**MG 20:1**

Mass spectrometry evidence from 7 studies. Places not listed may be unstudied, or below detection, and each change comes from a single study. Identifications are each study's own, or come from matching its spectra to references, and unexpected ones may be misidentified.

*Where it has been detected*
- liver (Mus musculus) | 3 studies
- frontal cortex (Homo sapiens) | 1 study
- feces (Mus musculus) | 1 study
- epididymal adipose tissue (Mus musculus) | 1 study
- skeletal muscle (Mus musculus) | 1 study
- liver tumor (Mus musculus) | 1 study

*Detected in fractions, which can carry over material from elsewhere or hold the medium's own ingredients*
- SH-SY5Y cells, endolysosomes (Homo sapiens) | 1 study
- frontal cortex, extracellular vesicles (Homo sapiens) | 1 study

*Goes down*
- liver of male C57BL/6J mice | aged (112 weeks) vs young (8 weeks) | 1.8-fold (n=5)